**tmaR (Pole-localizer protein TmaR), Vibrio cholerae**

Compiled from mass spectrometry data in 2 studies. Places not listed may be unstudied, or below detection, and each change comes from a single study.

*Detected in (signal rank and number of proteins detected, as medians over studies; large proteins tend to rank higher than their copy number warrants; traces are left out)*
- cultured cells; #600 of 2200 (1 study)

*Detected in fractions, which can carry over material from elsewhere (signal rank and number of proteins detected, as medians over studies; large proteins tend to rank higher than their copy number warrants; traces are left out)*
- cultured cells, membranes; #400 of 1700 (1 study)

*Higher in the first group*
- luxO and hapR double knockout vs luxO knockout, in Vibrio cholerae cells: 1.3x (n=4)